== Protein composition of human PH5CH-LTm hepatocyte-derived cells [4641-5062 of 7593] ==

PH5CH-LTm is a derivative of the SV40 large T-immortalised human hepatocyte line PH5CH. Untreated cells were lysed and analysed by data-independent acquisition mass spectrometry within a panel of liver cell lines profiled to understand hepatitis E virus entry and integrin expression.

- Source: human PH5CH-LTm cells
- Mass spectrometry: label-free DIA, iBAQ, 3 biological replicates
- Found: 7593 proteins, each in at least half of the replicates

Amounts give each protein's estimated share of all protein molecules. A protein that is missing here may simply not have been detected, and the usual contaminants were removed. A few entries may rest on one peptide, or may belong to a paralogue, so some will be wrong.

rank,gene,abundance (ppm),detected_in
4641,MYEF2,4.3,3/3
4642,SIRT1,4.3,3/3
4643,MPP2,4.3,3/3
4644,ELF1,4.3,3/3
4645,DYSF,4.3,3/3
4646,SCML2,4.3,3/3
4647,CLPTM1L,4.3,3/3
4648,GPAT4,4.3,3/3
4649,EVA1B,4.3,3/3
4650,ELP2,4.3,3/3
4651,BECN1,4.3,3/3
4652,UCKL1,4.3,3/3
4653,ERCC2,4.3,3/3
4654,RNF126,4.3,3/3
4655,TTYH3,4.3,3/3
4656,SLC25A19,4.3,3/3
4657,CYBRD1,4.3,3/3
4658,CNNM3,4.3,3/3
4659,RRN3,4.3,3/3
4660,RNF149,4.3,3/3
4661,C5orf22,4.3,3/3
4662,TMBIM1,4.3,3/3
4663,ZNF768,4.3,3/3
4664,UXS1,4.3,3/3
4665,HDAC6,4.3,3/3
4666,EARS2,4.2,3/3
4667,TSC2,4.2,3/3
4668,TADA3,4.2,3/3
4669,GRB10,4.2,3/3
4670,CENPS,4.2,3/3
4671,INTS3,4.2,3/3
4672,IFT25,4.2,3/3
4673,PEX5,4.2,3/3
4674,FAM241B,4.2,3/3
4675,PPTC7,4.2,3/3
4676,WDR91,4.2,3/3
4677,ZC3H7A,4.2,3/3
4678,PARP2,4.2,3/3
4679,SYNRG,4.2,3/3
4680,PHKG2,4.2,3/3
4681,CD276,4.2,3/3
4682,TIMM8B,4.2,3/3
4683,KLHDC4,4.2,3/3
4684,SERPINF1,4.2,3/3
4685,RCE1,4.2,3/3
4686,RHOT1,4.2,3/3
4687,CDC42BPB,4.2,3/3
4688,TGOLN2,4.2,3/3
4689,NDRG2,4.2,3/3
4690,ATRX,4.2,3/3
4691,CDC42SE2,4.2,2/3
4692,NRBF2,4.2,3/3
4693,FMNL2,4.1,3/3
4694,VPS33B,4.1,3/3
4695,SLC12A2,4.1,3/3
4696,ANTXR1,4.1,3/3
4697,PNKP,4.1,3/3
4698,EPN2,4.1,3/3
4699,SMC6,4.1,3/3
4700,USP13,4.1,3/3
4701,GDE1,4.1,3/3
4702,DGCR8,4.1,3/3
4703,TOX3,4.1,3/3
4704,FRYL,4.1,3/3
4705,METTL15,4.1,3/3
4706,INO80E,4.1,3/3
4707,KIRREL3-AS3,4.1,2/3
4708,TRIM16,4.1,3/3
4709,MBLAC2,4.1,3/3
4710,GNB1L,4.1,3/3
4711,ASCC3,4.1,3/3
4712,MIF4GD,4.1,3/3
4713,MKNK1,4.1,3/3
4714,SUFU,4.1,3/3
4715,CCNYL1,4.1,3/3
4716,PUDP,4.1,3/3
4717,MPI,4.1,3/3
4718,TBC1D5,4.1,3/3
4719,POLR2M,4.1,3/3
4720,SCRN3,4.1,3/3
4721,PYGO2,4,3/3
4722,TADA1,4,3/3
4723,RNF220,4,3/3
4724,CLIP2,4,3/3
4725,SLC35F6,4,3/3
4726,CSNK1E,4,3/3
4727,TAF6,4,3/3
4728,ERMP1,4,3/3
4729,EPHA5,4,3/3
4730,RSRC1,4,3/3
4731,DVL2,4,3/3
4732,EAF1,4,3/3
4733,SLC25A29,4,3/3
4734,XPO4,4,3/3
4735,NUDT12,4,3/3
4736,DOCK10,4,3/3
4737,APIP,4,3/3
4738,RASAL2,4,3/3
4739,MED27,4,3/3
4740,MIER1,4,3/3
4741,RAB27B,4,3/3
4742,MICAL2,4,3/3
4743,PRPF39,4,3/3
4744,KATNB1,4,3/3
4745,MT-CO3,4,3/3
4746,PPT2,4,3/3
4747,SYS1,4,2/3
4748,DHRS1,4,3/3
4749,KNL1,4,3/3
4750,TRAFD1,4,3/3
4751,SAP30L,4,3/3
4752,PMS2,4,3/3
4753,PPOX,4,3/3
4754,LRCH3,4,3/3
4755,MTMR1,4,3/3
4756,GEMIN8,4,3/3
4757,METTL2B,4,3/3
4758,KAT7,3.9,3/3
4759,NSMCE1,3.9,3/3
4760,LAMTOR5,3.9,3/3
4761,TRIM21,3.9,3/3
4762,PANK2,3.9,3/3
4763,TPRG1L,3.9,3/3
4764,PSEN1,3.9,3/3
4765,BAIAP2L1,3.9,3/3
4766,SALL2,3.9,3/3
4767,TBC1D22A,3.9,3/3
4768,COA4,3.9,3/3
4769,IFT22,3.9,3/3
4770,C19orf47,3.9,3/3
4771,ACOX3,3.9,3/3
4772,MAN2B1,3.9,3/3
4773,SLC12A7,3.9,3/3
4774,HABP4,3.9,3/3
4775,MAPT,3.9,2/3
4776,EXOC6,3.9,3/3
4777,DHX35,3.9,3/3
4778,INTS12,3.9,3/3
4779,ATP2C1,3.9,3/3
4780,FBXO28,3.9,3/3
4781,ETV3,3.9,3/3
4782,LRCH1,3.9,3/3
4783,BOLA1,3.8,3/3
4784,SRBD1,3.8,3/3
4785,HAUS2,3.8,3/3
4786,PCIF1,3.8,3/3
4787,EZH2,3.8,3/3
4788,HMGCS2,3.8,3/3
4789,MTOR,3.8,3/3
4790,CCDC117,3.8,3/3
4791,PWWP2A,3.8,3/3
4792,ARB2A,3.8,3/3
4793,NPEPL1,3.8,3/3
4794,HCFC2,3.8,3/3
4795,SP3,3.8,3/3
4796,STAT6,3.8,3/3
4797,SLC35A2,3.8,3/3
4798,RALBP1,3.8,3/3
4799,CYBA,3.8,3/3
4800,PPBP,3.8,2/3
4801,EIF4ENIF1,3.8,3/3
4802,VTI1A,3.8,3/3
4803,ARHGEF12,3.8,3/3
4804,SPG21,3.8,3/3
4805,TMEM68,3.8,3/3
4806,TAF6L,3.8,3/3
4807,CADM1,3.8,3/3
4808,LONP2,3.8,3/3
4809,LY6K,3.8,3/3
4810,SAAL1,3.8,3/3
4811,DOCK5,3.8,3/3
4812,SMG7,3.8,3/3
4813,NR2C2,3.8,3/3
4814,SNX18,3.8,3/3
4815,NSD3,3.8,3/3
4816,DHRS11,3.8,3/3
4817,MTA1,3.8,3/3
4818,TERF2,3.8,3/3
4819,TAF8,3.8,3/3
4820,CDC45,3.8,3/3
4821,ZFTRAF1,3.8,3/3
4822,GREM1,3.8,3/3
4823,SMARCAD1,3.8,3/3
4824,MED30,3.8,3/3
4825,ACYP2,3.7,3/3
4826,ASCC1,3.7,3/3
4827,COQ7,3.7,3/3
4828,UQCC1,3.7,3/3
4829,FNDC3A,3.7,3/3
4830,EEF2K,3.7,3/3
4831,APBB1,3.7,3/3
4832,ERI1,3.7,3/3
4833,TRIM5,3.7,3/3
4834,CWC25,3.7,3/3
4835,MRM1,3.7,3/3
4836,TMUB2,3.7,3/3
4837,RAD54B,3.7,3/3
4838,POLR3B,3.7,3/3
4839,CMTM7,3.7,3/3
4840,B4GALT7,3.7,3/3
4841,UBE2B,3.7,2/3
4842,RAD51C,3.7,3/3
4843,ZDHHC5,3.7,3/3
4844,KIF15,3.7,3/3
4845,HDHD3,3.7,3/3
4846,AGPAT5,3.7,3/3
4847,PDCD2,3.7,3/3
4848,NFRKB,3.7,3/3
4849,IQSEC1,3.7,3/3
4850,NAGA,3.7,3/3
4851,GLMN,3.7,3/3
4852,TMEM184C,3.7,3/3
4853,CENPC,3.7,3/3
4854,LPCAT4,3.7,3/3
4855,MIOS,3.7,3/3
4856,GCC1,3.7,3/3
4857,AGPAT4,3.7,2/3
4858,SNX11,3.7,3/3
4859,VMP1,3.7,3/3
4860,INTS7,3.7,3/3
4861,ANKRD1,3.7,3/3
4862,GTF2H4,3.6,3/3
4863,AP1S2,3.6,3/3
4864,CDAN1,3.6,3/3
4865,SLC39A10,3.6,3/3
4866,HEATR6,3.6,3/3
4867,PIP5K1A,3.6,3/3
4868,USP28,3.6,3/3
4869,NCOR1,3.6,3/3
4870,EHMT2,3.6,3/3
4871,CDK5RAP1,3.6,3/3
4872,MRPL35,3.6,3/3
4873,CREG1,3.6,2/3
4874,NIPBL,3.6,3/3
4875,COG2,3.6,3/3
4876,INTS4,3.6,3/3
4877,MTERF4,3.6,3/3
4878,RPP40,3.6,3/3
4879,MAPK8,3.6,3/3
4880,AMACR,3.6,2/3
4881,NCAPD3,3.6,3/3
4882,GSPT2,3.6,3/3
4883,TIMM17B,3.6,3/3
4884,HSCB,3.6,3/3
4885,EP400,3.6,3/3
4886,LRCH4,3.6,3/3
4887,BAG4,3.6,3/3
4888,SOAT1,3.6,3/3
4889,ALG9,3.6,3/3
4890,AKAP10,3.6,3/3
4891,UHRF2,3.6,3/3
4892,NFAT5,3.6,3/3
4893,SYNJ2,3.6,3/3
4894,ZMYND8,3.6,3/3
4895,LRRC8A,3.6,3/3
4896,COX16,3.6,3/3
4897,DICER1,3.6,3/3
4898,CYP24A1,3.6,3/3
4899,TMEM126B,3.6,3/3
4900,RPAP1,3.5,3/3
4901,TUBGCP4,3.5,3/3
4902,SLC5A6,3.5,3/3
4903,C7orf25,3.5,3/3
4904,MLLT11,3.5,3/3
4905,PHIP,3.5,3/3
4906,PTTG1IP,3.5,2/3
4907,ETNPPL,3.5,3/3
4908,TFAP4,3.5,3/3
4909,ZC3H8,3.5,3/3
4910,MT-ATP8,3.5,2/3
4911,SSNA1,3.5,3/3
4912,ACTR5,3.5,3/3
4913,DPY19L1,3.5,3/3
4914,TENT4B,3.5,3/3
4915,AMMECR1,3.5,3/3
4916,MARS2,3.5,3/3
4917,PTPMT1,3.5,3/3
4918,RELB,3.5,3/3
4919,CDYL,3.5,3/3
4920,ZC3H13,3.5,3/3
4921,PTPRA,3.5,3/3
4922,SMARCD3,3.5,3/3
4923,TRMU,3.5,3/3
4924,REPS1,3.5,3/3
4925,PRKRIP1,3.5,3/3
4926,PRRC2B,3.5,3/3
4927,DNAJB14,3.5,3/3
4928,LAMTOR3,3.5,3/3
4929,PARP14,3.5,3/3
4930,ITGB1BP1,3.5,3/3
4931,TTK,3.5,3/3
4932,RAB28,3.4,3/3
4933,OXR1,3.4,3/3
4934,PDPK1,3.4,3/3
4935,TRIP11,3.4,3/3
4936,ITGA6,3.4,3/3
4937,GPC1,3.4,3/3
4938,STAT5A,3.4,3/3
4939,CASP2,3.4,3/3
4940,SRCAP,3.4,3/3
4941,SMAD5,3.4,3/3
4942,MORC3,3.4,3/3
4943,CNPY4,3.4,2/3
4944,ZBTB8OS,3.4,3/3
4945,PLSCR1,3.4,3/3
4946,MAPK8IP3,3.4,3/3
4947,BAZ2A,3.4,3/3
4948,ARL14EP,3.4,3/3
4949,NFIC,3.4,3/3
4950,PPDPF,3.4,2/3
4951,TIPIN,3.4,3/3
4952,IFIT5,3.4,3/3
4953,SEC14L1,3.4,3/3
4954,PTX3,3.4,3/3
4955,USP19,3.4,3/3
4956,SETD1A,3.4,3/3
4957,USP36,3.4,3/3
4958,TMEM9,3.4,3/3
4959,UBAC1,3.4,3/3
4960,ERLEC1,3.4,3/3
4961,IPO11,3.4,3/3
4962,NAT1,3.4,3/3
4963,OBSL1,3.4,3/3
4964,LRG1,3.4,3/3
4965,TRIM27,3.4,3/3
4966,PGGT1B,3.4,3/3
4967,AKT3,3.4,3/3
4968,POLR2J,3.4,3/3
4969,INTS9,3.4,3/3
4970,EOGT,3.4,3/3
4971,TRIM65,3.4,3/3
4972,BHMT,3.4,3/3
4973,TRAPPC6B,3.4,3/3
4974,MICAL1,3.4,3/3
4975,MRPL34,3.3,2/3
4976,SPTY2D1,3.3,3/3
4977,GLUL,3.3,3/3
4978,SOWAHC,3.3,3/3
4979,MYRF,3.3,3/3
4980,ENO3,3.3,2/3
4981,FRA10AC1,3.3,3/3
4982,CDK5RAP2,3.3,3/3
4983,C9orf50,3.3,3/3
4984,DPH5,3.3,3/3
4985,SMIM10L1,3.3,2/3
4986,P3H3,3.3,3/3
4987,ZCRB1,3.3,3/3
4988,STK38L,3.3,3/3
4989,DZIP1,3.3,3/3
4990,SUN2,3.3,3/3
4991,SRSF4,3.3,3/3
4992,LOX,3.3,3/3
4993,TACC2,3.3,3/3
4994,DNAH8,3.3,3/3
4995,MAP3K2,3.3,3/3
4996,PIK3R1,3.3,3/3
4997,VIRMA,3.3,3/3
4998,ABL2,3.3,3/3
4999,ZMYM2,3.3,3/3
5000,UBE4A,3.3,3/3
5001,METTL9,3.3,3/3
5002,WDR75,3.3,3/3
5003,ACD,3.3,3/3
5004,ZMIZ2,3.3,3/3
5005,HINT3,3.3,3/3
5006,STK32C,3.3,3/3
5007,COL18A1,3.3,3/3
5008,SLC19A1,3.3,3/3
5009,TOP3A,3.3,3/3
5010,MSMO1,3.3,3/3
5011,DDX43,3.3,3/3
5012,CA8,3.3,3/3
5013,TM9SF1,3.3,3/3
5014,EHBP1,3.3,3/3
5015,EPHB2,3.3,3/3
5016,FUT8,3.3,3/3
5017,ASDURF,3.3,3/3
5018,TUT1,3.3,3/3
5019,PRNP,3.3,3/3
5020,GPATCH8,3.2,3/3
5021,RIOX1,3.2,3/3
5022,WIZ,3.2,3/3
5023,RAB41,3.2,3/3
5024,CARMIL1,3.2,3/3
5025,TBC1D4,3.2,3/3
5026,KIF18B,3.2,3/3
5027,CLU,3.2,3/3
5028,PBX2,3.2,3/3
5029,PHF8,3.2,3/3
5030,NOTCH2,3.2,3/3
5031,FBXL6,3.2,3/3
5032,TCP11L1,3.2,3/3
5033,CLSPN,3.2,3/3
5034,ANAPC4,3.2,3/3
5035,TAOK2,3.2,3/3
5036,WDR54,3.2,3/3
5037,CNTNAP1,3.2,3/3
5038,PTPRF,3.2,3/3
5039,CFAP298,3.2,3/3
5040,MX1,3.2,3/3
5041,SELENOT,3.2,3/3
5042,PRKAA2,3.2,3/3
5043,NADK,3.2,3/3
5044,DNAJC16,3.2,3/3
5045,CADM4,3.2,3/3
5046,DTWD2,3.2,3/3
5047,TYK2,3.2,3/3
5048,RELL1,3.2,3/3
5049,CSNK1G3,3.2,3/3
5050,WDR48,3.2,3/3
5051,OSGEPL1,3.2,3/3
5052,MARK3,3.2,3/3
5053,MB21D2,3.2,3/3
5054,TAB2,3.2,3/3
5055,MFSD10,3.2,3/3
5056,FNBP1L,3.2,3/3
5057,OSBPL10,3.2,3/3
5058,PARG,3.2,3/3
5059,PTCD1,3.1,3/3
5060,ANAPC10,3.1,3/3
5061,POLB,3.1,3/3
5062,SMURF1,3.1,3/3